== Soluble proteins of human MCF10A, MCF7 and MDA-MB-231 mammary cell lines, pooled (rows 1–429 of 4290) ==

Soluble protein extracts from three cultured human mammary cell lines were separated by ion-exchange chromatography under gentle conditions that keep protein complexes intact, and each fraction was measured by TMT-labelled mass spectrometry. The lines are non-transformed MCF10A breast epithelial cells, estrogen receptor-positive MCF7 breast cancer cells and triple-negative MDA-MB-231 breast cancer cells. Here the signal is summed over all fractions and pooled across the three lines, so the list approximates the overall content of their soluble extracts.

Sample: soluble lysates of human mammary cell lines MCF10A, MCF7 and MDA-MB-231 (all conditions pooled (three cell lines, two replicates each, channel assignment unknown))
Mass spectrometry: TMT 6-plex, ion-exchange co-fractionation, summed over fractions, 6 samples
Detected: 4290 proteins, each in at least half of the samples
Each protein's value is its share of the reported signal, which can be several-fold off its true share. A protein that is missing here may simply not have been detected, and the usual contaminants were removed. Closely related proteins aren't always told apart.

AHNAK (Neuroblast differentiation-associated protein AHNAK): 25000 ppm; FLNB (Filamin-B): 21000 ppm; FLNA (Filamin-A): 14000 ppm; HSPA8 (Heat shock cognate 71 kDa protein): 12000 ppm; HSPA5 (Endoplasmic reticulum chaperone BiP): 11000 ppm; ACTG1 (Actin, cytoplasmic 2): 11000 ppm; HSPA1B/HSPA1A (Heat shock 70 kDa protein 1B): 9900 ppm; MYH9 (Myosin-9): 9700 ppm; HSPD1 (60 kDa heat shock protein, mitochondrial): 8500 ppm; KRT8 (Keratin, type II cytoskeletal 8): 8200 ppm; ENO1 (Alpha-enolase): 8000 ppm; HSPA9 (Stress-70 protein, mitochondrial): 7800 ppm; HSP90AB1 (Heat shock protein HSP 90-beta): 6900 ppm; EEF2 (Elongation factor 2): 6800 ppm; DYNC1H1 (Cytoplasmic dynein 1 heavy chain 1): 6700 ppm.
FASN (Fatty acid synthase): 6100 ppm; TLN1 (Talin-1): 5900 ppm; EEF1A1/EEF1A1P5 (Elongation factor 1-alpha 1): 5600 ppm; KRT18 (Keratin, type I cytoskeletal 18): 5000 ppm; GAPDH (Glyceraldehyde-3-phosphate dehydrogenase): 4900 ppm; PKM (Pyruvate kinase PKM): 4800 ppm; YWHAZ (14-3-3 protein zeta/delta): 4800 ppm; EPRS1 (Bifunctional glutamate/proline--tRNA ligase): 4400 ppm; PRKDC (DNA-dependent protein kinase catalytic subunit): 4400 ppm; PDIA3 (Protein disulfide-isomerase A3): 4400 ppm; CCT5 (T-complex protein 1 subunit epsilon): 4300 ppm; HSPA4 (Heat shock 70 kDa protein 4): 3800 ppm; CCT6A (T-complex protein 1 subunit zeta): 3800 ppm; CCT8 (T-complex protein 1 subunit theta): 3800 ppm; HSP90B1 (Endoplasmin): 3700 ppm.
CAP1 (Adenylyl cyclase-associated protein 1): 3700 ppm; P4HB (Protein disulfide-isomerase): 3600 ppm; CFL1 (Cofilin-1): 3600 ppm; STIP1 (Stress-induced-phosphoprotein 1): 3600 ppm; HSP90AA1 (Heat shock protein HSP 90-alpha): 3600 ppm; SSB (Lupus La protein): 3500 ppm; PABPC1/PABPC3 (Polyadenylate-binding protein 1): 3500 ppm; HYOU1 (Hypoxia up-regulated protein 1): 3500 ppm; CTSD (Cathepsin D): 3500 ppm; CLTC (Clathrin heavy chain 1): 3400 ppm; ACTN4 (Alpha-actinin-4): 3400 ppm; MSN (Moesin): 3400 ppm; CCT3 (T-complex protein 1 subunit gamma): 3200 ppm; LRPPRC (Leucine-rich PPR motif-containing protein, mitochondrial): 3100 ppm; TCP1 (T-complex protein 1 subunit alpha): 3100 ppm.
SYNCRIP (Heterogeneous nuclear ribonucleoprotein Q): 3000 ppm; UBA1 (Ubiquitin-like modifier-activating enzyme 1): 3000 ppm; ANXA2/ANXA2P2 (Annexin A2): 3000 ppm; EIF4G1 (Eukaryotic translation initiation factor 4 gamma 1): 3000 ppm; PGK1 (Phosphoglycerate kinase 1): 2900 ppm; NCL (Nucleolin): 2900 ppm; HSPH1 (Heat shock protein 105 kDa): 2900 ppm; ALDOA (Fructose-bisphosphate aldolase A): 2900 ppm; CALR (Calreticulin): 2800 ppm; TRIM28 (Transcription intermediary factor 1-beta): 2700 ppm; CAST (Calpastatin): 2700 ppm; XRCC6 (X-ray repair cross-complementing protein 6): 2700 ppm; SPTAN1 (Spectrin alpha chain, non-erythrocytic 1): 2600 ppm; CCT2 (T-complex protein 1 subunit beta): 2600 ppm; ANXA1 (Annexin A1): 2600 ppm.
PLEC (Plectin): 2600 ppm; CCT4 (T-complex protein 1 subunit delta): 2600 ppm; ACLY (ATP-citrate synthase): 2500 ppm; CCT7 (T-complex protein 1 subunit eta): 2500 ppm; PDIA4 (Protein disulfide-isomerase A4): 2500 ppm; RARS1 (Arginine--tRNA ligase, cytoplasmic): 2500 ppm; FKBP4 (Peptidyl-prolyl cis-trans isomerase FKBP4): 2500 ppm; VCP (Transitional endoplasmic reticulum ATPase): 2400 ppm; KIF5B (Kinesin-1 heavy chain): 2400 ppm; MAP4 (Microtubule-associated protein 4): 2400 ppm; EEA1 (Early endosome antigen 1): 2400 ppm; HNRNPA2B1 (Heterogeneous nuclear ribonucleoproteins A2/B1): 2400 ppm; LARS1 (Leucine--tRNA ligase, cytoplasmic): 2400 ppm; ILF3 (Interleukin enhancer-binding factor 3): 2400 ppm; GABARAPL1 (Gamma-aminobutyric acid receptor-associated protein-like 1): 2300 ppm.
CAND1 (Cullin-associated NEDD8-dissociated protein 1): 2300 ppm; ACTN1 (Alpha-actinin-1): 2300 ppm; MTHFD1 (C-1-tetrahydrofolate synthase, cytoplasmic): 2300 ppm; KARS1 (Lysine--tRNA ligase): 2200 ppm; TPR (Nucleoprotein TPR): 2200 ppm; HNRNPU (Heterogeneous nuclear ribonucleoprotein U): 2200 ppm; PLS3 (Plastin-3): 2100 ppm; GSN (Gelsolin): 2100 ppm; XRCC5 (X-ray repair cross-complementing protein 5): 2100 ppm; IARS1 (Isoleucine--tRNA ligase, cytoplasmic): 2100 ppm; SFN (14-3-3 protein sigma): 2100 ppm; EIF4A1 (Eukaryotic initiation factor 4A-I): 2000 ppm; AARS1 (Alanine--tRNA ligase, cytoplasmic): 2000 ppm; NUDC (Nuclear migration protein nudC): 2000 ppm; PYGB (Glycogen phosphorylase, brain form): 2000 ppm.
GDI2 (Rab GDP dissociation inhibitor beta): 1900 ppm; LDHA (L-lactate dehydrogenase A chain): 1900 ppm; YWHAG (14-3-3 protein gamma): 1900 ppm; HNRNPK (Heterogeneous nuclear ribonucleoprotein K): 1900 ppm; SPTBN1 (Spectrin beta chain, non-erythrocytic 1): 1900 ppm; RRBP1 (Ribosome-binding protein 1): 1900 ppm; TUFM (Elongation factor Tu, mitochondrial): 1900 ppm; HDGF (Hepatoma-derived growth factor): 1900 ppm; VCL (Vinculin): 1800 ppm; HNRNPD (Heterogeneous nuclear ribonucleoprotein D0): 1800 ppm; HNRNPA1 (Heterogeneous nuclear ribonucleoprotein A1): 1800 ppm; EZR (Ezrin): 1800 ppm; TKT (Transketolase): 1800 ppm; DSP (Desmoplakin): 1800 ppm; CSDE1 (Cold shock domain-containing protein E1): 1800 ppm.
HNRNPC (Heterogeneous nuclear ribonucleoproteins C1/C2): 1700 ppm; DIAPH1 (Protein diaphanous homolog 1): 1700 ppm; HSPB1 (Heat shock protein beta-1): 1700 ppm; YWHAQ (14-3-3 protein theta): 1700 ppm; NME2 (Nucleoside diphosphate kinase B): 1700 ppm; PPA1 (Inorganic pyrophosphatase): 1700 ppm; IQGAP1 (Ras GTPase-activating-like protein IQGAP1): 1700 ppm; YWHAE (14-3-3 protein epsilon): 1600 ppm; HNRNPH1 (Heterogeneous nuclear ribonucleoprotein H): 1600 ppm; HNRNPA3 (Heterogeneous nuclear ribonucleoprotein A3): 1600 ppm; TPI1 (Triosephosphate isomerase): 1600 ppm; PRDX1 (Peroxiredoxin-1): 1600 ppm; KRT19 (Keratin, type I cytoskeletal 19): 1600 ppm; DDB1 (DNA damage-binding protein 1): 1500 ppm; GTF2I (General transcription factor II-I): 1500 ppm.
DPYSL2 (Dihydropyrimidinase-related protein 2): 1500 ppm; UBA52/RPS27A/UBB/… (Ubiquitin-ribosomal protein eL40 fusion protein): 1500 ppm; LDHB (L-lactate dehydrogenase B chain): 1500 ppm; PSMC3 (26S proteasome regulatory subunit 6A): 1500 ppm; AIMP1 (Aminoacyl tRNA synthase complex-interacting multifunctional protein 1): 1400 ppm; GARS1 (Glycine--tRNA ligase): 1400 ppm; HNRNPDL (Heterogeneous nuclear ribonucleoprotein D-like): 1400 ppm; PAK2 (Serine/threonine-protein kinase PAK 2): 1400 ppm; MCM3 (DNA replication licensing factor MCM3): 1400 ppm; IPO5 (Importin-5): 1400 ppm; YWHAB (14-3-3 protein beta/alpha): 1400 ppm; HNRNPF (Heterogeneous nuclear ribonucleoprotein F): 1400 ppm; ARHGDIA (Rho GDP-dissociation inhibitor 1): 1300 ppm; HNRNPM (Heterogeneous nuclear ribonucleoprotein M): 1300 ppm; EIF4B (Eukaryotic translation initiation factor 4B): 1300 ppm.
AHCY (Adenosylhomocysteinase): 1300 ppm; CLIC1 (Chloride intracellular channel protein 1): 1300 ppm; ERO1A (ERO1-like protein alpha): 1300 ppm; RDX (Radixin): 1300 ppm; CACYBP (Calcyclin-binding protein): 1300 ppm; G6PD (Glucose-6-phosphate 1-dehydrogenase): 1300 ppm; CNDP2 (Cytosolic non-specific dipeptidase): 1300 ppm; ST13 (Hsc70-interacting protein): 1300 ppm; AP1B1 (AP-1 complex subunit beta-1): 1300 ppm; CAPZB (F-actin-capping protein subunit beta): 1300 ppm; GSPT1 (Eukaryotic peptide chain release factor GTP-binding subunit ERF3A): 1300 ppm; NPEPPS (Puromycin-sensitive aminopeptidase): 1300 ppm; IMPDH2 (Inosine-5'-monophosphate dehydrogenase 2): 1200 ppm; CTTN (Src substrate cortactin): 1200 ppm; FLNC (Filamin-C): 1200 ppm.
QARS1 (Glutamine--tRNA ligase): 1200 ppm; GPI (Glucose-6-phosphate isomerase): 1200 ppm; PPP2R1A (Serine/threonine-protein phosphatase 2A 65 kDa regulatory subunit A alpha isoform): 1200 ppm; PPIA (Peptidyl-prolyl cis-trans isomerase A): 1200 ppm; PSMD1 (26S proteasome non-ATPase regulatory subunit 1): 1200 ppm; HNRNPL (Heterogeneous nuclear ribonucleoprotein L): 1200 ppm; HNRNPAB (Heterogeneous nuclear ribonucleoprotein A/B): 1200 ppm; HNRNPR (Heterogeneous nuclear ribonucleoprotein R): 1200 ppm; ACTA1/ACTC1/ACTG2/… (Actin, alpha skeletal muscle): 1200 ppm; PSMD11 (26S proteasome non-ATPase regulatory subunit 11): 1200 ppm; GART (Trifunctional purine biosynthetic protein adenosine-3): 1200 ppm; LMNA (Prelamin-A/C): 1200 ppm; HNRNPA0 (Heterogeneous nuclear ribonucleoprotein A0): 1200 ppm; STRAP (Serine-threonine kinase receptor-associated protein): 1200 ppm; PSMA5 (Proteasome subunit alpha type-5): 1200 ppm.
TXNDC5 (Thioredoxin domain-containing protein 5): 1200 ppm; UGDH (UDP-glucose 6-dehydrogenase): 1200 ppm; CDC37 (Hsp90 co-chaperone Cdc37): 1200 ppm; PSMC5 (26S proteasome regulatory subunit 8): 1100 ppm; RPA1 (Replication protein A 70 kDa DNA-binding subunit): 1100 ppm; YWHAH (14-3-3 protein eta): 1100 ppm; NAA15 (N-alpha-acetyltransferase 15, NatA auxiliary subunit): 1100 ppm; KLC1 (Kinesin light chain 1): 1100 ppm; PSMD13 (26S proteasome non-ATPase regulatory subunit 13): 1100 ppm; CUL4B (Cullin-4B): 1100 ppm; FKBP5 (Peptidyl-prolyl cis-trans isomerase FKBP5): 1100 ppm; PRDX2 (Peroxiredoxin-2): 1100 ppm; MDH2 (Malate dehydrogenase, mitochondrial): 1100 ppm; SMS (Spermine synthase): 1100 ppm; CTNNA1 (Catenin alpha-1): 1100 ppm.
GOT2 (Aspartate aminotransferase, mitochondrial): 1100 ppm; ANXA5 (Annexin A5): 1100 ppm; TARS1 (Threonine--tRNA ligase 1, cytoplasmic): 1100 ppm; PARP1 (Poly [ADP-ribose] polymerase 1): 1100 ppm; MARS1 (Methionine--tRNA ligase, cytoplasmic): 1000 ppm; CALD1 (Caldesmon): 1000 ppm; VIM (Vimentin): 1000 ppm; CAPZA1 (F-actin-capping protein subunit alpha-1): 1000 ppm; HDLBP (Vigilin): 1000 ppm; MACF1 (Microtubule-actin cross-linking factor 1, isoforms 1/2/3/4/5): 1000 ppm; SLK (STE20-like serine/threonine-protein kinase): 1000 ppm; DARS1 (Aspartate--tRNA ligase, cytoplasmic): 990 ppm; DLD (Dihydrolipoyl dehydrogenase, mitochondrial): 990 ppm; CKAP5 (Cytoskeleton-associated protein 5): 990 ppm; HEXB (Beta-hexosaminidase subunit beta): 990 ppm.
GANAB (Neutral alpha-glucosidase AB): 980 ppm; SEC31A (Protein transport protein Sec31A): 970 ppm; TALDO1 (Transaldolase): 960 ppm; SARS1 (Serine--tRNA ligase, cytoplasmic): 960 ppm; RBBP7 (Histone-binding protein RBBP7): 950 ppm; EIF3A (Eukaryotic translation initiation factor 3 subunit A): 950 ppm; FEN1 (Flap endonuclease 1): 940 ppm; NPM1 (Nucleophosmin): 940 ppm; MKI67 (Proliferation marker protein Ki-67): 930 ppm; PITRM1 (Presequence protease, mitochondrial): 930 ppm; U2AF2 (Splicing factor U2AF 65 kDa subunit): 930 ppm; YARS1 (Tyrosine--tRNA ligase, cytoplasmic): 920 ppm; NCBP1 (Nuclear cap-binding protein subunit 1): 900 ppm; ACO2 (Aconitate hydratase, mitochondrial): 900 ppm; PSMC1 (26S proteasome regulatory subunit 4): 900 ppm.
PSMD12 (26S proteasome non-ATPase regulatory subunit 12): 900 ppm; SH3KBP1 (SH3 domain-containing kinase-binding protein 1): 890 ppm; XPO1 (Exportin-1): 890 ppm; UGGT1 (UDP-glucose:glycoprotein glucosyltransferase 1): 890 ppm; RAN (GTP-binding nuclear protein Ran): 880 ppm; TXNRD1 (Thioredoxin reductase 1, cytoplasmic): 880 ppm; SF3B2 (Splicing factor 3B subunit 2): 880 ppm; GLUD1 (Glutamate dehydrogenase 1, mitochondrial): 880 ppm; EIF2S2 (Eukaryotic translation initiation factor 2 subunit 2): 870 ppm; SHTN1 (Shootin-1): 870 ppm; CAPN1 (Calpain-1 catalytic subunit): 860 ppm; ILF2 (Interleukin enhancer-binding factor 2): 860 ppm; TUBA1B (Tubulin alpha-1B chain): 860 ppm; DHX9 (ATP-dependent RNA helicase A): 850 ppm; TGM2 (Protein-glutamine gamma-glutamyltransferase 2): 850 ppm.
NUMA1 (Nuclear mitotic apparatus protein 1): 850 ppm; PSMC2 (26S proteasome regulatory subunit 7): 840 ppm; DCTN1 (Dynactin subunit 1): 830 ppm; CSE1L (Exportin-2): 830 ppm; ADRM1 (Proteasomal ubiquitin receptor ADRM1): 830 ppm; PSMD6 (26S proteasome non-ATPase regulatory subunit 6): 830 ppm; MCM4 (DNA replication licensing factor MCM4): 830 ppm; GDI1 (Rab GDP dissociation inhibitor alpha): 820 ppm; PDCD6IP (Programmed cell death 6-interacting protein): 820 ppm; WDR1 (WD repeat-containing protein 1): 820 ppm; IDE (Insulin-degrading enzyme): 810 ppm; ADH5 (Alcohol dehydrogenase class-3): 810 ppm; MDH1 (Malate dehydrogenase, cytoplasmic): 810 ppm; HUWE1 (E3 ubiquitin-protein ligase HUWE1): 810 ppm; SERPINH1 (Serpin H1): 810 ppm.
USP5 (Ubiquitin carboxyl-terminal hydrolase 5): 810 ppm; PFN1 (Profilin-1): 810 ppm; ACADVL (Very long-chain specific acyl-CoA dehydrogenase, mitochondrial): 810 ppm; CD2AP (CD2-associated protein): 810 ppm; PSMD3 (26S proteasome non-ATPase regulatory subunit 3): 800 ppm; PYGL (Glycogen phosphorylase, liver form): 800 ppm; HSPA4L (Heat shock 70 kDa protein 4L): 800 ppm; DYNC1LI1 (Cytoplasmic dynein 1 light intermediate chain 1): 800 ppm; CLIP1 (CAP-Gly domain-containing linker protein 1): 800 ppm; USP7 (Ubiquitin carboxyl-terminal hydrolase 7): 800 ppm; ANXA6 (Annexin A6): 790 ppm; PLOD2 (Procollagen-lysine,2-oxoglutarate 5-dioxygenase 2): 790 ppm; USP14 (Ubiquitin carboxyl-terminal hydrolase 14): 780 ppm; CLIC4 (Chloride intracellular channel protein 4): 780 ppm; TCOF1 (Treacle protein): 780 ppm.
OLA1 (Obg-like ATPase 1): 780 ppm; PCBP1 (Poly(rC)-binding protein 1): 780 ppm; UBA2 (SUMO-activating enzyme subunit 2): 780 ppm; DDX5 (Probable ATP-dependent RNA helicase DDX5): 770 ppm; PSMA7 (Proteasome subunit alpha type-7): 770 ppm; VPS35 (Vacuolar protein sorting-associated protein 35): 770 ppm; UPF1 (Regulator of nonsense transcripts 1): 770 ppm; PGD (6-phosphogluconate dehydrogenase, decarboxylating): 760 ppm; DPP3 (Dipeptidyl peptidase 3): 760 ppm; PRKAR1A (cAMP-dependent protein kinase type I-alpha regulatory subunit): 760 ppm; RNH1 (Ribonuclease inhibitor): 760 ppm; SRM (Spermidine synthase): 750 ppm; NIBAN2 (Protein Niban 2): 750 ppm; RAD50 (DNA repair protein RAD50): 750 ppm; MAT2A (S-adenosylmethionine synthase isoform type-2): 740 ppm.
TPM4 (Tropomyosin alpha-4 chain): 740 ppm; ATIC (Bifunctional purine biosynthesis protein ATIC): 740 ppm; ACTB (Actin, cytoplasmic 1): 740 ppm; PSMA6 (Proteasome subunit alpha type-6): 740 ppm; PLS1 (Plastin-1): 740 ppm; TPM1 (Tropomyosin alpha-1 chain): 740 ppm; PSMC4 (26S proteasome regulatory subunit 6B): 740 ppm; ECHS1 (Enoyl-CoA hydratase, mitochondrial): 740 ppm; PPIB (Peptidyl-prolyl cis-trans isomerase B): 730 ppm; HARS1 (Histidine--tRNA ligase, cytoplasmic): 730 ppm; EIF3B (Eukaryotic translation initiation factor 3 subunit B): 720 ppm; STAT1 (Signal transducer and activator of transcription 1-alpha/beta): 720 ppm; PDIA6 (Protein disulfide-isomerase A6): 720 ppm; PRKCSH (Glucosidase 2 subunit beta): 720 ppm; TWF1 (Twinfilin-1): 720 ppm.
NSUN2 (RNA cytosine C(5)-methyltransferase NSUN2): 710 ppm; BZW1 (eIF5-mimic protein 2): 710 ppm; EIF5A/EIF5AL1 (Eukaryotic translation initiation factor 5A-1): 710 ppm; MCM6 (DNA replication licensing factor MCM6): 710 ppm; PSMA4 (Proteasome subunit alpha type-4): 710 ppm; PREP (Prolyl endopeptidase): 710 ppm; WARS1 (Tryptophan--tRNA ligase, cytoplasmic): 700 ppm; PA2G4 (Proliferation-associated protein 2G4): 700 ppm; CFL2 (Cofilin-2): 700 ppm; PSMD2 (26S proteasome non-ATPase regulatory subunit 2): 700 ppm; CCDC6 (Coiled-coil domain-containing protein 6): 700 ppm; PAICS (Bifunctional phosphoribosylaminoimidazole carboxylase/phosphoribosylaminoimidazole succinocarboxamide synthetase): 690 ppm; PRMT1 (Protein arginine N-methyltransferase 1): 690 ppm; RBMX (RNA-binding motif protein, X chromosome): 690 ppm; KTN1 (Kinectin): 690 ppm.
SEPTIN9 (Septin-9): 690 ppm; COPB1 (Coatomer subunit beta): 690 ppm; DEK (Protein DEK): 680 ppm; ALDH1B1 (Aldehyde dehydrogenase X, mitochondrial): 680 ppm; LAP3 (Cytosol aminopeptidase): 680 ppm; SMC4 (Structural maintenance of chromosomes protein 4): 670 ppm; CHD4 (Chromodomain-helicase-DNA-binding protein 4): 670 ppm; SNX2 (Sorting nexin-2): 670 ppm; PCNA (Proliferating cell nuclear antigen): 670 ppm; PTBP1 (Polypyrimidine tract-binding protein 1): 670 ppm; EHD1 (EH domain-containing protein 1): 670 ppm; GSTP1 (Glutathione S-transferase P): 670 ppm; ARHGAP1 (Rho GTPase-activating protein 1): 670 ppm; EEF1G (Elongation factor 1-gamma): 670 ppm; DSTN (Destrin): 660 ppm.
DDX1 (ATP-dependent RNA helicase DDX1): 660 ppm; PPP1CB (Serine/threonine-protein phosphatase PP1-beta catalytic subunit): 660 ppm; MCM5 (DNA replication licensing factor MCM5): 660 ppm; SUGT1 (Protein SGT1 homolog): 660 ppm; PUF60 (Poly(U)-binding-splicing factor PUF60): 660 ppm; ACAA2 (3-ketoacyl-CoA thiolase, mitochondrial): 650 ppm; TPT1 (Translationally-controlled tumor protein): 650 ppm; MSH2 (DNA mismatch repair protein Msh2): 650 ppm; ROCK2 (Rho-associated protein kinase 2): 650 ppm; FUBP1 (Far upstream element-binding protein 1): 650 ppm; SNX6 (Sorting nexin-6): 640 ppm; ACAT1 (Acetyl-CoA acetyltransferase, mitochondrial): 640 ppm; PGM1 (Phosphoglucomutase-1): 640 ppm; GLS (Glutaminase kidney isoform, mitochondrial): 640 ppm; PGM2 (Phosphopentomutase): 640 ppm.
SPAG9 (C-Jun-amino-terminal kinase-interacting protein 4): 640 ppm; ALDH7A1 (Alpha-aminoadipic semialdehyde dehydrogenase): 630 ppm; SEPTIN2 (Septin-2): 630 ppm; MYDGF (Myeloid-derived growth factor): 630 ppm; PRDX3 (Thioredoxin-dependent peroxide reductase, mitochondrial): 630 ppm; FH (Fumarate hydratase, mitochondrial): 620 ppm; IARS2 (Isoleucine--tRNA ligase, mitochondrial): 620 ppm; CBX3 (Chromobox protein homolog 3): 620 ppm; TRIM25 (E3 ubiquitin/ISG15 ligase TRIM25): 620 ppm; DYNC1I2 (Cytoplasmic dynein 1 intermediate chain 2): 620 ppm; EIF3C/EIF3CL (Eukaryotic translation initiation factor 3 subunit C): 620 ppm; OTUB1 (Ubiquitin thioesterase OTUB1): 620 ppm; GMPS (GMP synthase [glutamine-hydrolyzing]): 620 ppm; CNBP (CCHC-type zinc finger nucleic acid binding protein): 620 ppm; PDAP1 (28 kDa heat- and acid-stable phosphoprotein): 620 ppm.
ARCN1 (Coatomer subunit delta): 620 ppm; COPB2 (Coatomer subunit beta'): 620 ppm; SRRT (Serrate RNA effector molecule homolog): 620 ppm; ANXA3 (Annexin A3): 610 ppm; PPL (Periplakin): 610 ppm; ERP44 (Endoplasmic reticulum resident protein 44): 610 ppm; DDX39B (Spliceosome RNA helicase DDX39B): 610 ppm; PRRC2C (Protein PRRC2C): 610 ppm; RNPEP (Aminopeptidase B): 610 ppm; NUDT5 (ADP-sugar pyrophosphatase): 600 ppm; HK1 (Hexokinase-1): 600 ppm; MARCKS (Myristoylated alanine-rich C-kinase substrate): 600 ppm; CUL3 (Cullin-3): 600 ppm; PEBP1 (Phosphatidylethanolamine-binding protein 1): 590 ppm; GLRX3 (Glutaredoxin-3): 590 ppm.
PPA2 (Inorganic pyrophosphatase 2, mitochondrial): 590 ppm; RECQL (ATP-dependent DNA helicase Q1): 590 ppm; NAMPT (Nicotinamide phosphoribosyltransferase): 590 ppm; SAFB (Scaffold attachment factor B1): 590 ppm; ALDH9A1 (4-trimethylaminobutyraldehyde dehydrogenase): 580 ppm; RANBP1 (Ran-specific GTPase-activating protein): 580 ppm; CPNE3 (Copine-3): 580 ppm; SSBP1 (Single-stranded DNA-binding protein, mitochondrial): 580 ppm; CS (Citrate synthase, mitochondrial): 580 ppm; CUL1 (Cullin-1): 580 ppm; PDHB (Pyruvate dehydrogenase E1 component subunit beta, mitochondrial): 570 ppm; ACOT7 (Cytosolic acyl coenzyme A thioester hydrolase): 560 ppm; CAPN2 (Calpain-2 catalytic subunit): 560 ppm; EIF4G2 (Eukaryotic translation initiation factor 4 gamma 2): 560 ppm; TUBB4B (Tubulin beta-4B chain): 560 ppm.
CORO1C (Coronin-1C): 560 ppm; UBA6 (Ubiquitin-like modifier-activating enzyme 6): 560 ppm; SF3A3 (Splicing factor 3A subunit 3): 550 ppm; NME1 (Nucleoside diphosphate kinase A): 550 ppm; SAE1 (SUMO-activating enzyme subunit 1): 550 ppm; SNRPD2 (Small nuclear ribonucleoprotein Sm D2): 550 ppm; NCKAP1 (Nck-associated protein 1): 550 ppm; IDH1 (Isocitrate dehydrogenase [NADP] cytoplasmic): 550 ppm; EIF3L (Eukaryotic translation initiation factor 3 subunit L): 540 ppm; PTPN11 (Tyrosine-protein phosphatase non-receptor type 11): 540 ppm; TRAP1 (Heat shock protein 75 kDa, mitochondrial): 540 ppm; UAP1 (UDP-N-acetylhexosamine pyrophosphorylase): 540 ppm; RUVBL2 (RuvB-like 2): 540 ppm; UNC45A (Protein unc-45 homolog A): 530 ppm; COLGALT1 (Procollagen galactosyltransferase 1): 530 ppm.
HCFC1 (Host cell factor 1): 530 ppm; VPS26A (Vacuolar protein sorting-associated protein 26A): 530 ppm; ACTR3 (Actin-related protein 3): 530 ppm; EIF5B (Eukaryotic translation initiation factor 5B): 530 ppm; PTGES3 (Prostaglandin E synthase 3): 530 ppm; SNRNP200 (U5 small nuclear ribonucleoprotein 200 kDa helicase): 530 ppm; CARS1 (Cysteine--tRNA ligase, cytoplasmic): 530 ppm; RUVBL1 (RuvB-like 1): 530 ppm; NANS (N-acetylneuraminate-9-phosphate synthase): 530 ppm; S100A2 (Protein S100-A2): 530 ppm; GSTO1 (Glutathione S-transferase omega-1): 520 ppm; HSDL2 (Hydroxysteroid dehydrogenase-like protein 2): 520 ppm; GSTM3 (Glutathione S-transferase Mu 3): 520 ppm; LARP1 (La-related protein 1): 520 ppm; P4HA1 (Prolyl 4-hydroxylase subunit alpha-1): 520 ppm.
PPP1R12A (Protein phosphatase 1 regulatory subunit 12A): 520 ppm; CAPZA2 (F-actin-capping protein subunit alpha-2): 510 ppm; SERPINB5 (Serpin B5): 510 ppm; MAT2B (Methionine adenosyltransferase 2 subunit beta): 510 ppm; TAF15 (TATA-binding protein-associated factor 2N): 510 ppm; DNM2 (Dynamin-2): 510 ppm; LTA4H (Leukotriene A-4 hydrolase): 510 ppm; TXLNA (Alpha-taxilin): 510 ppm; RAB1A (Ras-related protein Rab-1A): 510 ppm; RBBP4 (Histone-binding protein RBBP4): 510 ppm; VAT1 (Synaptic vesicle membrane protein VAT-1 homolog): 510 ppm; HMGCS1 (Hydroxymethylglutaryl-CoA synthase, cytoplasmic): 500 ppm; PPID (Peptidyl-prolyl cis-trans isomerase D): 500 ppm; COPA (Coatomer subunit alpha): 500 ppm; DDX46 (Probable ATP-dependent RNA helicase DDX46): 500 ppm.
ECPAS (Proteasome adapter and scaffold protein ECM29): 500 ppm; AHSA1 (Activator of 90 kDa heat shock protein ATPase homolog 1): 500 ppm; TPP2 (Tripeptidyl-peptidase 2): 500 ppm; ETFA (Electron transfer flavoprotein subunit alpha, mitochondrial): 500 ppm; SCPEP1 (Retinoid-inducible serine carboxypeptidase): 500 ppm; PABPC4 (Polyadenylate-binding protein 4): 500 ppm; KPNB1 (Importin subunit beta-1): 500 ppm; DNAJB1 (DnaJ homolog subfamily B member 1): 500 ppm; KHDRBS1 (KH domain-containing, RNA-binding, signal transduction-associated protein 1): 500 ppm.

Large cytoskeletal scaffolds (AHNAK, filamins A and B, non-muscle myosin-9, talin-1) and chaperones of the HSP70, HSP90 and CCT/TRiC families lead the list, alongside glycolytic enzymes and translation elongation factors. Keratins 8 and 18 reflect the simple epithelial origin of the cells. Values are each protein's share of the total signal, not absolute amounts. The extract was clarified by centrifugation, so insoluble membrane and chromatin-bound proteins are likely under-represented, and recovery from the ion-exchange columns can vary between proteins.